PDIL5-4 (Protein disulfide isomerase-like 5-4), Oryza sativa [Q69SA9]

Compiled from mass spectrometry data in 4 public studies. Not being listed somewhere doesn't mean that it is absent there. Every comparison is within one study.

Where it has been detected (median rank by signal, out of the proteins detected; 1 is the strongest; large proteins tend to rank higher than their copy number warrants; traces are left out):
leaf (Oryza sativa with Magnaporthe oryzae) — rank 780 of 2300 (1 study)
seed — rank 1900 of 6000 (1 study)
leaf — rank 2200 of 7500 (3 studies, 780 to 3500)
shoot (Oryza sativa with Rhizoctonia solani) — rank 1900 of 4300 (1 study)
shoot — rank 2000 of 4300 (1 study)